## Bmi1, Polycomb complex protein BMI-1 in Mus musculus

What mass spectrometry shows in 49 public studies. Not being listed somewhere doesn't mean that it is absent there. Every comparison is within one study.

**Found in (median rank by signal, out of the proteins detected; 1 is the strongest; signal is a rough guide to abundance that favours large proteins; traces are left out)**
* spinal cord stem cell cultures [rank 2000 of 7700 (1 study)]
* activated splenocytes [rank 1900 of 5000 (1 study)]
* NIH-3T3 cells [rank 2600 of 6800 (2 studies, 2400 to 2900)]
* pancreatic cancer cells [rank 3100 of 7100 (1 study)]
* microglia [rank 3300 of 6700 (4 studies, 3000 to 3700)]
* E0771 cells [rank 3200 of 6000 (1 study)]
* MII oocytes [rank 3000 of 5200 (2 studies, 2900 to 3100)]
* lung [rank 4300 of 9100 (3 studies, 3700 to 5100)]
* marginal zone B cells [rank 3200 of 4900 (1 study)]
* splenic marginal zone B cells [rank 3200 of 4900 (1 study)]
* CD4+ T cells [rank 4300 of 7500 (2 studies, 3800 to 4900)]
* B cells [rank 4200 of 7000 (2 studies)]
* T cells [rank 4400 of 7400 (1 study)]
* Th2 cells [rank 4400 of 7100 (1 study)]
* astrocytes [rank 4100 of 6200 (1 study)]
* CD8+ T cells [rank 4500 of 7100 (5 studies, 3200 to 4800)]
* embryonic fibroblasts [rank 4800 of 8300 (4 studies, 4400 to 6000)]
* ML-1 cells [rank 4600 of 7100 (1 study)]
* spinal cord macrophages [rank 5000 of 8400 (1 study)]
* cortical neurons [rank 4700 of 7300 (2 studies, 3600 to 5900)]
* kidney tubules [rank 4500 of 6600 (1 study)]
* brain [rank 5200 of 8300 (1 study)]
* thymus [rank 5300 of 8000 (1 study)]
* striatum [rank 5600 of 8800 (1 study)]
* IMG microglial cells [rank 5500 of 8100 (1 study)]
* hepatoma cells [rank 6000 of 8600 (1 study)]

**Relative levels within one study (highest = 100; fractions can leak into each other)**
* microglia 100, cultured microglia 41, BV-2 cells 20
* fractions of neural stem cells: nucleus 100, whole 42, cytosol 23

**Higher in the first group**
* primary B cells from mouse lymph nodes, activated in culture; LPS + IL-4 stimulation vs naive: 4.6-fold (n=3)
* primary B cells from mouse lymph nodes, activated in culture; rapamycin vs no rapamycin, both with anti-IgM + anti-CD40 + IL-4: 2.1-fold (n=3)
* B cells purified from lymph nodes of adult C57BL/6 mice; anti-IgM (40 h) vs naive: 1.8-fold (n=3)
* CD8+ T cells from wild-type mice; CD3/CD28 stimulation for 48 h vs not stimulated, Foxk1 knockout: 2-fold (n=4)
* mouse NIH-3T3 fibroblasts; valinomycin with oleic acid vs valinomycin alone: quantified only in Valinomycin + oleic acid (n=3)

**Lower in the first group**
* splenic CD23+ B cells from mice, purified and stimulated in vitro; TLR9 ligand added vs none, in wild-type B cells stimulated with anti-IgM and anti-CD40: 1.8-fold (n=4)
* splenic CD23+ B cells from mice, purified and stimulated in vitro; TLR9 ligand added vs none, in Rock1 knockout B cells stimulated with anti-IgM and anti-CD40: 1.5-fold (n=4)
* cultured early preimplantation embryos of mice; cycloheximide (12 h) vs untreated (12 h): 2.5-fold (n=2)
* mouse EPP2 pancreatic cancer cells with doxycycline-induced Cas9; Elp3 knockout vs control, both DMSO: 2.1-fold (n=5)
* back skin of adult mice; imiquimod with vehicle gel vs vehicle gel only: 2-fold (n=6)

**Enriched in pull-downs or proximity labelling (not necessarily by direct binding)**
* anti-HA pull-downs from mouse B3 pre-B cells; HA-IKZF1 wild-type pull-down vs control cells pull-down: quantified only in IKZF1 wild type (n=3)

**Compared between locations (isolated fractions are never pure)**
* Mus musculus; GFP-positive interneurons vs GFP-negative cells, both sham: 2.5-fold higher (n=6)
* mouse neural stem cells; nucleus vs whole cell input: 2.4-fold higher (n=4)
* mouse neural stem cells; nucleus vs cytosol: 3.9-fold higher (n=4)

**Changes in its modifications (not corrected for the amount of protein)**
* S110 phosphorylation (P25916): ULK1/ULK2 double knockout mouse embryonic fibroblasts; HBSS starvation (1 h) vs fed DMEM, in ULK1-re-expressing cells: 1.8-fold higher (n=5)
* S313 phosphorylation (P25916): mouse 3T3-L1 adipocytes differentiated in culture; insulin (100 nM, 10 min) vs no insulin, in antimycin A-treated cells: 4.1-fold higher (n=4)
* S314 phosphorylation (P25916): mouse 3T3-L1 adipocytes differentiated in culture; insulin (100 nM, 10 min) vs no insulin, in control cells: 8.3-fold higher (n=6)
* S314 phosphorylation (P25916): mouse 3T3-L1 adipocytes differentiated in culture; insulin (100 nM, 10 min) vs no insulin, in dexamethasone-treated cells: 6.5-fold higher (n=4)
* S314 phosphorylation (P25916): mouse 3T3-L1 adipocytes differentiated in culture; insulin (100 nM, 10 min) vs no insulin, in MPQ-treated cells: 7.8-fold higher (n=4)
* S314 phosphorylation (P25916): mouse 3T3-L1 adipocytes differentiated in culture; chronic insulin vs untreated, both insulin-stimulated: 3-fold lower (n=4)
* S314 phosphorylation (P25916): mouse Ba/F3 pro-B cells expressing JAK2; ruxolitinib and EPO vs EPO alone, wild-type JAK2: 3.7-fold lower (n=4)
* S314 phosphorylation (P25916): ULK1/ULK2 double knockout mouse embryonic fibroblasts; HBSS starvation (1 h) vs fed DMEM, in ULK1-re-expressing cells: 2.9-fold lower (n=5)
* S318 phosphorylation (P25916): hippocampus of adult male C57BL/6N mice; pilocarpine-induced status epilepticus vs mock treatment, both 4 h after, diazepam given to both: 2.1-fold higher (n=4)